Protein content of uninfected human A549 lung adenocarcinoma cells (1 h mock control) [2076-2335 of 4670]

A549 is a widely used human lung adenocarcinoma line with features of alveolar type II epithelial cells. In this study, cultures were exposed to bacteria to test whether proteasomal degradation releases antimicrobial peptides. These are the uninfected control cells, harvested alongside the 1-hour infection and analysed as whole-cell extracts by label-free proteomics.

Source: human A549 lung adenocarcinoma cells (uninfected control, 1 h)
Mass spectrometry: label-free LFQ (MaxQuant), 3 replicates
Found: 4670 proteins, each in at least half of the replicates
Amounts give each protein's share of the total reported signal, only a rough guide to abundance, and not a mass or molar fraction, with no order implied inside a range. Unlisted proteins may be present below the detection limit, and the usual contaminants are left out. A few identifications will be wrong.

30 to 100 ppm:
ABCF3
ACSF2
ACTR1B
ADA
ADI1
AGTRAP
AKAP9
ALG1
ANXA13
ARF5
ARFGAP1
ARHGAP35
ARMT1
ARPC3
ATP6AP1
BORCS6
CDC27
CDK5
CEACAM6
CENPV
CHLSN
CIRBP
CLPB
CMAS
CNN2
COX15
CPSF2
CRAT
CSTF3
CZIB
DCPS
DCTN4
DENND4C
DERL1
DHX57
DNAJC11
EARS2
EGLN1
EHBP1
EIF2B5
EMC3
EMC7
ERLIN1
ESF1
EXOSC9
FAH
FAM98B
GALNT1
GCSH
GNL2
GTF2E2
GTF2F1
HCCS
HMBS
HS1BP3
IFT27
IMPDH1
INTS3
JAK1
KIFC3
LARP7
LYPLAL1
MAP2K4
MAP7
MEAK7
METTL16
MGLL
MON2
MOV10
MRI1
MRPL3
MRPL44
MRPL9
MRPS17
MRPS25
MRPS5
MTA1
MTPAP
MYO15B
NDUFV2
NEMF
NFKB2
NFS1
NGDN
NMD3
NOL7
NRBP1
NTMT1
NUP43
NUP50
P4HA1
PFDN2
PIGT
PITPNA
PLOD3
PLPBP
PMVK
POLRMT
PPIF
PRKAA1
PRKACA
PSMG1
PTPRJ
RAB8A
RABL6
RB1CC1
RBM27
RER1
RFC1
RHPN2
RUFY1
SAP18
SAR1A
SBNO1
SEPTIN8
SLC25A4
SMCHD1
SMPD4
SNRPC
SNRPG/SNRPGP15
SNTB2
SNX17
SPPL2A
SPTLC2
STRIP1
STX4
SUN1
SYNE2
TATDN1
TAX1BP3
TBCA
TBK1
TBL1XR1
TEX264
THOC1
TMED5
TOLLIP
TOMM34
TPP1
TRA2A
TRIM47
TRIP10
TRMT61A
TUBB4A
TYMS
UBE3C
UFL1
UPP1
URI1
USP24
UTP6
UTRN
VPS35L
WDR55
WNK1
YTHDF3
ZC3H14
ZW10

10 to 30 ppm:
ABI1
AK4
ARFGEF2
ARFIP1
ARHGEF10
ARSL
ATAD1
ATOX1
ATP5MG
ATP6V1E1
BCS1L
BRI3BP
BTF3L4
C11orf54
CAV2
CBX1
COX20
CPT2
CTBP1
CTSZ
DAD1
DHX16
DHX34
DIAPH2
DIDO1
DIMT1
DPP9
DTD1
EIF2B2
EIF2B3
EXOSC5
FKBP2
FKBP9
FMR1
FOCAD
GIT1
GLA
GMPPA
GNPAT
GOPC
GPKOW
GSK3B
GSPT2
GTF3C2
IFI35
IGBP1
IMP3
IPO11
IQGAP3
IREB2
IWS1
LCLAT1
LEO1
LGALS8
LPCAT1
LSM2
MDN1
MRPL1
MRPL14
MRPL58
MRPS18B
MYEF2
NBN
NHP2
NSUN5
NUDT1
OGA
OSTC
P4HA2
PARD3
POLD2
POLR2H
PPP1R7
PPWD1
PRORP
RAB27B
RAB29
RAB32
RAVER1
RING1
RIOX2
RNMT
RTCA
RTF1
SCCPDH
SHPK
SLC16A1
SLC4A2
SMARCAD1
SNX12
STXBP3
SUPV3L1
THADA
UBE2E3
UBR5
UBXN4
UFM1
UQCRB
VAC14
VAMP3/VAMP2
VPS33B
WBP11